PC 56:9

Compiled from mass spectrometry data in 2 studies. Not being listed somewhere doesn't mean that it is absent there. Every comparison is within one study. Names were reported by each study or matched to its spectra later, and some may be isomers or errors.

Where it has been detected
- brain (Mus musculus) [1 study]
- basal ganglia (Mus musculus) [1 study]
- cerebellum (Mus musculus) [1 study]
- cerebral cortex (Mus musculus) [1 study]
- hippocampus (Mus musculus) [1 study]
- hypothalamus (Mus musculus) [1 study]
- medulla (Mus musculus) [1 study]
- midbrain (Mus musculus) [1 study]
- olfactory bulb (Mus musculus) [1 study]
- pons (Mus musculus) [1 study]
- thalamus (Mus musculus) [1 study]